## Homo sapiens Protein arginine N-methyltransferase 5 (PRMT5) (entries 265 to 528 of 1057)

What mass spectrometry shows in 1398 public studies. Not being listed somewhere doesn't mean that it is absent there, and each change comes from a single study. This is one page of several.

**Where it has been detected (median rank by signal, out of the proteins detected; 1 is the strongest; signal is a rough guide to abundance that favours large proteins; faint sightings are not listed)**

P12-ICHIKAWA cells [rank 770 of 3300 (1 study)]
THP-1 cells [rank 880 of 4400 (18 studies, middle half 800 to 1000)]
RPE1 cells [rank 740 of 3000 (5 studies, 650 to 1900)]
bone marrow mesenchymal stem cells [rank 840 of 4000 (3 studies, 650 to 1200)]
gastric cancer cell lines [rank 1200 of 7500 (1 study)]
MRC-5 cells [rank 920 of 4700 (2 studies, 830 to 1000)]
SD-1 cells [rank 1000 of 5700 (1 study)]
LS174T cells [rank 920 of 4700 (2 studies, 740 to 1100)]
H9 embryonic stem cells [rank 900 of 4600 (1 study)]
brain organoids (Homo sapiens with Oropouche virus) [rank 970 of 5200 (1 study)]
SK-HEP-1 cells [rank 810 of 3600 (1 study)]
embryonic stem cells [rank 1100 of 7100 (6 studies, 570 to 1500)]
DKFZ-BT40 cells [rank 1000 of 5600 (1 study)]
RPMI-8226 cells [rank 940 of 4900 (3 studies, 870 to 1300)]
renal proximal tubular epithelial cells (Homo sapiens with BK polyomavirus) [rank 1200 of 7500 (1 study)]
SU.86.86 cells [rank 1200 of 7900 (1 study)]
hepatic stellate cells [rank 1100 of 6400 (1 study)]
NCI-H1568 cells [rank 1100 of 7200 (1 study)]
BLM cells [rank 1200 of 7700 (1 study)]
SW480 and SW620 cells [rank 820 of 3700 (1 study)]
TT cells [rank 1200 of 8100 (1 study)]
KMS-34 cells [rank 930 of 4700 (1 study)]
Huh7 xenograft tumor (Homo sapiens with Mus musculus) [rank 900 of 4400 (1 study)]
cardiac endothelial cells [rank 1300 of 8400 (1 study)]
pluripotent stem cell-derived neurons [rank 870 of 4100 (1 study)]
tumor [rank 1100 of 6200 (1 study)]
HCC1937 cells [rank 870 of 4100 (1 study)]
stem cell-derived cardiomyocyte aggregates [rank 860 of 4000 (1 study)]
BxPC-3 cells [rank 800 of 3300 (3 studies, 620 to 800)]
OCI-AML5 cells [rank 1100 of 5900 (1 study)]
BT40 cells [rank 940 of 4600 (1 study)]
MDA-MB-468 cells [rank 1000 of 5600 (5 studies, 660 to 1200)]
coronary artery smooth muscle cells [rank 880 of 4000 (1 study)]
VCaP cells [rank 1100 of 6300 (2 studies, 960 to 1200)]
ME-1 cells [rank 1100 of 5800 (1 study)]
gingival fibroblasts (Homo sapiens with Human alphaherpesvirus 1) [rank 1000 of 5200 (1 study)]
Hs 578T cells [rank 1000 of 5600 (2 studies, 560 to 1500)]
iPSC-derived cortical neurons [rank 1000 of 5500 (2 studies, 820 to 1200)]
colorectal cancer organoids [rank 1100 of 6200 (3 studies, 1100 to 1300)]
HGEK-16 gingival keratinocytes (Homo sapiens with Aggregatibacter aphrophilus) [rank 800 of 3300 (1 study)]
transplanted colon organoids [rank 960 of 4700 (1 study)]
endothelial cells [rank 920 of 4300 (1 study)]
SeAx cells [rank 830 of 3500 (1 study)]
MCF7 and T47D cells [rank 1200 of 7400 (1 study)]
H4 cells [rank 1000 of 5100 (1 study)]
EOL-1 cells [rank 1100 of 5900 (1 study)]
Patu-T cells [rank 740 of 2800 (1 study)]
NT2-D1 cells [rank 980 of 4800 (1 study)]
pancreatic neuroendocrine neoplasm [rank 1200 of 7000 (1 study)]
iPSC-derived retinal pigment epithelium [rank 1200 of 7600 (1 study)]
KURAMOCHI cells [rank 1000 of 5100 (1 study)]
KBM-7 cells [rank 1200 of 7500 (1 study)]
pericytes [rank 1100 of 6500 (1 study)]
MOLT-16 cells [rank 820 of 3400 (1 study)]
acute myeloid leukemia cells [rank 930 of 4300 (1 study)]
A-498 cells [rank 1000 of 5300 (2 studies, 930 to 1200)]
Mono-Mac-6 cells [rank 1100 of 6000 (1 study)]
pancreatic duct-like organoids [rank 1000 of 5200 (2 studies, 870 to 1200)]
endothelial colony forming cells [rank 1300 of 8300 (1 study)]
WaGa cells (Homo sapiens with Merkel cell polyomavirus) [rank 920 of 4200 (1 study)]
MDA-MB-415 cells [rank 910 of 4000 (1 study)]
pluripotent stem cells [rank 1100 of 5600 (1 study)]
fibroblasts (Homo sapiens with human cytomegalovirus) [rank 1200 of 6600 (1 study)]
KARPAS-45 cells [rank 830 of 3400 (1 study)]
Kasumi-1 cells [rank 960 of 4500 (3 studies, 450 to 1700)]
iPSC-derived neurons [rank 1200 of 6800 (6 studies, 720 to 1400)]
BJ-5ta cells [rank 1200 of 6400 (1 study)]
LX-2 cells [rank 1200 of 7300 (2 studies, 1100 to 1400)]
iPSC-derived microglia [rank 1200 of 6500 (3 studies, 1100 to 1400)]
skull [rank 940 of 4200 (2 studies, 850 to 1000)]
LS1034 cells [rank 1300 of 7900 (1 study)]
mammary epithelial and breast cancer cell lines [rank 950 of 4300 (1 study)]
LOUCY cells [rank 880 of 3600 (1 study)]
22Rv1 cells [rank 1000 of 5100 (8 studies, middle half 650 to 1300)]
melanoma [rank 1200 of 7300 (3 studies, 760 to 1600)]
Calu-3 cells [rank 1300 of 7400 (2 studies, 910 to 1600)]
HMy2.C1R cells [rank 1300 of 7700 (1 study)]
OPM-2 cells [rank 1300 of 8100 (1 study)]
PNT1A cells [rank 1100 of 5300 (1 study)]
A431 cells [rank 1100 of 6200 (4 studies, 1000 to 1700)]
hippocampal graft (Homo sapiens with Mus musculus) [rank 1300 of 7600 (1 study)]
dentate gyrus [rank 1000 of 4900 (1 study)]
SF188 cells [rank 770 of 2800 (1 study)]
MD55A3 cells [rank 1300 of 7700 (1 study)]
C-33 A cells [rank 540 of 1400 (1 study)]
T47D cells [rank 960 of 4300 (8 studies, middle half 900 to 1100)]
cancer-associated fibroblasts [rank 1200 of 6700 (2 studies, 1100 to 1300)]
SK-MEL-239 cells [rank 1000 of 4700 (1 study)]
bronchial epithelial cells (Homo sapiens with Severe acute respiratory syndrome coronavirus 2) [rank 1100 of 5400 (1 study)]
iPSC-derived dopaminergic neurons [rank 1400 of 8800 (1 study)]
iPSC-derived cardiac cells [rank 1200 of 6800 (1 study)]
NCI-H838 cells [rank 830 of 3100 (1 study)]
Caco-2 cells [rank 1000 of 4500 (7 studies, 670 to 1200)]
HGEK-16 gingival keratinocytes (Homo sapiens with Aggregatibacter aphrophilus with Aggregatibacter actinomycetemcomitans) [rank 860 of 3300 (1 study)]
OCI-AML3 cells [rank 980 of 4300 (3 studies, 580 to 1900)]
brain microvascular endothelial cells [rank 1000 of 4900 (5 studies, 470 to 1900)]
Huh7 cells (Homo sapiens with MERS coronavirus) [rank 1200 of 6900 (1 study)]
OE19 cells [rank 850 of 3200 (1 study)]
lentoid bodies [rank 1400 of 8700 (1 study)]
SK-MEL-147 cells [rank 1300 of 8000 (1 study)]
Caco-2 cells (Homo sapiens with Severe acute respiratory syndrome coronavirus 2) [rank 1100 of 5100 (4 studies, 870 to 1300)]
cartilage chondrocytes [rank 840 of 3100 (1 study)]
cardiac organoids [rank 1100 of 5200 (2 studies, 920 to 1300)]
ARPE-19 cells [rank 1200 of 6600 (2 studies)]
dental pulp stem cells [rank 1000 of 4400 (1 study)]
AC16 cells [rank 1200 of 6500 (2 studies, 910 to 1600)]
induced neurons [rank 1200 of 5900 (5 studies, 840 to 3200)]
HUVEC [rank 1200 of 6000 (7 studies, 760 to 1400)]
neuroepithelial stem cells [rank 870 of 3200 (1 study)]
bronchial epithelial cells (Homo sapiens with Severe acute respiratory syndrome-related coronavirus) [rank 1100 of 5400 (1 study)]
SUIT-2 cells [rank 740 of 2300 (2 studies, 720 to 750)]
low-grade serous ovarian carcinoma cell lines [rank 1100 of 5500 (1 study)]
mobilized peripheral blood CD34+ cells [rank 1400 of 8300 (1 study)]
HK-2 cells [rank 1000 of 4600 (2 studies, 890 to 1200)]
Huh7 cells (Homo sapiens with Severe acute respiratory syndrome coronavirus 2) [rank 1200 of 5900 (2 studies, 970 to 1400)]
MEL202 R625G-DEG cells [rank 1400 of 7900 (1 study)]
vertebra [rank 1200 of 5700 (1 study)]
SW48 cells [rank 910 of 3400 (1 study)]
colon goblet cells [rank 1300 of 6800 (1 study)]
diffuse intrinsic pontine glioma cells [rank 800 of 2600 (1 study)]
embryo [rank 540 of 1200 (1 study)]
retinal pigment epithelium [rank 1300 of 7100 (1 study)]
JSQ-3 cells [rank 910 of 3300 (1 study)]
pancreatic cancer cells [rank 1300 of 6300 (3 studies, 770 to 1800)]
LGG275 astrocytoma cells [rank 1200 of 5300 (1 study)]
OVSAHO cells [rank 1100 of 5000 (1 study)]
MKN cells [rank 760 of 2200 (1 study)]
lens [rank 480 of 880 (2 studies, 330 to 620)]
1BR3-hTERT cells [rank 1400 of 7400 (1 study)]
ML-2 cells [rank 1200 of 5800 (1 study)]
HSB-2 cells [rank 930 of 3300 (1 study)]
IMR-90 cells [rank 1400 of 7500 (1 study)]
bone marrow mesenchymal progenitor cells [rank 950 of 3500 (1 study)]
intervertebral disc (Homo sapiens with Mycobacterium tuberculosis) [rank 600 of 1400 (1 study)]
fibroblasts (Homo sapiens with Human betaherpesvirus 5) [rank 1300 of 6900 (1 study)]
stratum corneum [rank 960 of 3500 (1 study)]
synovial fibroblasts [rank 1300 of 6000 (1 study)]
aortic smooth muscle cells [rank 1200 of 5300 (1 study)]
A549-ACE2 cells (Homo sapiens with Severe acute respiratory syndrome-related coronavirus) [rank 1200 of 5700 (1 study)]
RERF-LC-KJ cells [rank 930 of 3300 (1 study)]
2-cell embryo [rank 1300 of 6100 (1 study)]
differentiated neurons [rank 930 of 3200 (1 study)]
THP-1 macrophages (Homo sapiens with Vaccinia virus) [rank 1400 of 7200 (1 study)]
iPSC-derived cardiomyocytes [rank 1100 of 4600 (8 studies, middle half 1000 to 1400)]
colorectal adenoma [rank 1200 of 5200 (2 studies, 1000 to 1400)]
PL-21 cells [rank 1200 of 5700 (1 study)]
ChiPS4 cells [rank 1000 of 3900 (1 study)]
HGEK-16 gingival keratinocytes (Homo sapiens with Aggregatibacter actinomycetemcomitans) [rank 950 of 3300 (1 study)]
A431/CCKBR cells [rank 980 of 3500 (1 study)]
bone marrow plasma cells [rank 1200 of 4900 (2 studies, 1000 to 1300)]
MV4-11 cells [rank 1300 of 6300 (6 studies, 810 to 2100)]
brainstem [rank 1100 of 4000 (1 study)]
neural stem cell spheroids [rank 860 of 2600 (1 study)]
kidney tubulointerstitium [rank 1400 of 6800 (1 study)]
SK-N-BE(2)-C cells [rank 1200 of 4700 (1 study)]
jejunal enteroids [rank 1400 of 6700 (1 study)]
Mast97 cells [rank 1600 of 8700 (1 study)]
fibroblasts [rank 1300 of 5700 (6 studies, 1000 to 2000)]
leukemic stem/progenitor cells [rank 1500 of 7800 (1 study)]
ACHN cells [rank 990 of 3400 (1 study)]
skin organoid epidermis [rank 1400 of 7100 (1 study)]
451Lu cells [rank 1100 of 4000 (1 study)]
brainstem organoids [rank 930 of 3000 (1 study)]
umbilical vein endothelial cells [rank 1200 of 5400 (5 studies, 1000 to 1800)]
iPSC-derived podocytes [rank 990 of 3400 (1 study)]
RD cells (Homo sapiens with Enterovirus A71) [rank 870 of 2600 (1 study)]
intrahepatic cholangiocarcinoma cell lines [rank 880 of 2700 (1 study)]
naive B cells [rank 980 of 3300 (2 studies, 660 to 1300)]
NB4 cells [rank 1200 of 4900 (2 studies, 1100 to 1300)]
CA1 region of hippocampus [rank 1200 of 5300 (1 study)]
T-ALL cells [rank 1200 of 4800 (2 studies, 1000 to 1400)]
MAST109 cells [rank 1600 of 8700 (1 study)]
pleura [rank 1300 of 5500 (1 study)]
exocrine pancreas [rank 1300 of 5800 (2 studies, 1100 to 1500)]
epidermis [rank 740 of 1900 (3 studies, 680 to 1200)]
HLE-B3 cells [rank 1200 of 4600 (1 study)]
CD34+ bone marrow cells [rank 1100 of 4100 (1 study)]
iPSC-derived cardioids [rank 1200 of 4600 (1 study)]
HFFF-TERT fibroblasts (Homo sapiens with Human betaherpesvirus 5) [rank 1400 of 7000 (2 studies, 1100 to 1800)]
iPSC-derived midbrain progenitor cells [rank 1400 of 6700 (1 study)]
H226 cells [rank 970 of 3100 (1 study)]
keratinocytes [rank 1100 of 4100 (6 studies, 660 to 1400)]
breast [rank 1300 of 5900 (3 studies, 1200 to 2100)]
pericytes (Homo sapiens with Human immunodeficiency virus 1 with Severe acute respiratory syndrome coronavirus 2) [rank 1400 of 6500 (1 study)]
IMR-32 cells [rank 980 of 3200 (1 study)]
CaOV3 cells [rank 1200 of 5000 (1 study)]
liver metastasis [rank 1500 of 7000 (1 study)]
SKM-1 cells [rank 1400 of 6000 (1 study)]
trigeminal ganglion [rank 840 of 2300 (1 study)]
HK-2 cells (Homo sapiens with Severe acute respiratory syndrome coronavirus 2) [rank 1200 of 4300 (1 study)]
HGEK-16 gingival keratinocytes [rank 980 of 3100 (1 study)]
HMEC-1 cells [rank 1000 of 3300 (1 study)]
naive pluripotent stem cells [rank 1200 of 4300 (1 study)]
CD8+ T cells [rank 900 of 2600 (3 studies, 740 to 1700)]
SCaBER cells [rank 1300 of 5400 (1 study)]
ovarian carcinoma [rank 1200 of 4400 (1 study)]
NUGC cells [rank 840 of 2200 (1 study)]
DKFZ-BT66 cells [rank 1300 of 5700 (1 study)]
substantia nigra [rank 1300 of 5000 (2 studies, 1200 to 1300)]
KM12 cells [rank 1300 of 5500 (2 studies, 870 to 1800)]
neurons [rank 1400 of 5800 (1 study)]
dermal lymphatic endothelial cells [rank 1200 of 4600 (1 study)]
HPAC cells [rank 880 of 2400 (3 studies, 830 to 920)]
TIG-3 cells [rank 1500 of 6700 (1 study)]
HMC3 cells [rank 1600 of 8100 (2 studies, 590 to 2600)]
KCNR cells [rank 1700 of 8700 (1 study)]
iPSC-derived myoblasts [rank 1400 of 5700 (1 study)]
CFPAC-1 cells [rank 840 of 2200 (2 studies)]
bronchial epithelial cells [rank 1100 of 3700 (3 studies, 530 to 1200)]
EA.hy926 cells [rank 1600 of 7900 (2 studies, 780 to 2400)]
peripheral blood leukemia cells [rank 1400 of 5600 (3 studies, 1300 to 1700)]
H460 cells [rank 1300 of 4800 (2 studies, 980 to 1500)]
mesangial cells [rank 1500 of 6800 (1 study)]
hESC-derived organoids [rank 1500 of 7200 (1 study)]
A549 cells (Homo sapiens with Severe acute respiratory syndrome coronavirus 2) [rank 1200 of 4100 (4 studies, 870 to 1400)]
double-positive cells [rank 1400 of 5800 (1 study)]
intestinal organoid monolayers (Homo sapiens with microbial community) [rank 1400 of 6300 (1 study)]
olfactory bulb [rank 1000 of 3000 (2 studies, 970 to 1000)]
Panc 10.05 cells [rank 1400 of 5500 (1 study)]
U251 cells [rank 1300 of 5400 (3 studies, 840 to 1900)]
WPMY-1 cells [rank 1000 of 3100 (1 study)]
chronic lymphocytic leukemia cells [rank 1100 of 3800 (3 studies, 1100 to 2100)]
Caki-1 cells [rank 970 of 2800 (2 studies, 930 to 1000)]
skin fibroblasts [rank 1200 of 3900 (8 studies, middle half 1000 to 1500)]
maternal-fetal contact region [rank 640 of 1200 (1 study)]
pericytes (Homo sapiens with Severe acute respiratory syndrome coronavirus 2) [rank 1500 of 6500 (1 study)]
thyroid gland [rank 1200 of 4000 (3 studies, 900 to 2500)]
pancreatic islets [rank 1300 of 4700 (3 studies, 900 to 1400)]
C-28/I2 cells [rank 1100 of 3800 (1 study)]
perirhinal cortex [rank 1300 of 4900 (1 study)]
epidermis of skin equivalent [rank 1100 of 3700 (1 study)]
mesenchymal stem cells [rank 1300 of 4800 (4 studies, 510 to 1500)]
pelvis [rank 1400 of 5400 (1 study)]
RT-112 cells [rank 950 of 2600 (2 studies, 500 to 1400)]
Caki-2 cells [rank 1100 of 3300 (1 study)]
pancreatic cancer cell lines [rank 1100 of 3500 (1 study)]
SNU-475 cells [rank 600 of 1000 (1 study)]
lung microvascular endothelial cells [rank 1300 of 4600 (1 study)]
prostate cancer organoids [rank 1600 of 7100 (1 study)]
skull bone marrow [rank 1200 of 4300 (1 study)]
CD4+ T cells [rank 1400 of 5200 (4 studies, 1200 to 2900)]
SUIT-2.028 cells [rank 790 of 1700 (1 study)]
dermal fibroblasts [rank 1400 of 5300 (10 studies, middle half 1100 to 1700)]
CD34+ hematopoietic stem/progenitor cells [rank 1600 of 7000 (1 study)]
pancreas [rank 1300 of 4500 (5 studies, 1100 to 1700)]
SK-N-SH cells (Homo sapiens with West Nile virus) [rank 1100 of 3200 (1 study)]
PeTa cells [rank 1200 of 3700 (1 study)]
prostate tumor orthograft (Homo sapiens with Mus musculus) [rank 1000 of 3000 (1 study)]
nasal mucosa [rank 1200 of 4000 (1 study)]
granulosa cells [rank 1200 of 4000 (4 studies, 1100 to 1400)]
head and neck squamous cell carcinoma tumor [rank 1900 of 9200 (1 study)]
Flp-In T-REx 293 cells [rank 1800 of 8300 (1 study)]
B cells [rank 1300 of 4400 (2 studies, 780 to 1800)]
honeycomb cyst airway [rank 1200 of 3500 (1 study)]
uterine fluid [rank 960 of 2400 (1 study)]
U-87 MG cells [rank 1400 of 5200 (4 studies, 910 to 1700)]
NCI-H929 cells [rank 1800 of 8500 (1 study)]
CD4+ CAR-T cells [rank 1400 of 5100 (1 study)]
colon [rank 1300 of 4400 (6 studies, 480 to 2300)]
esophagus [rank 1200 of 4000 (4 studies, 1200 to 1900)]
iPSC-derived midbrain dopaminergic neurons [rank 1600 of 6800 (2 studies, 1400 to 1800)]
THP-1 cells (Homo sapiens with Mycobacterium marinum) [rank 1100 of 3100 (1 study)]
T cells [rank 1200 of 3700 (7 studies, 600 to 1400)]
AsPC-1 cells [rank 1300 of 4000 (3 studies, 1100 to 1300)]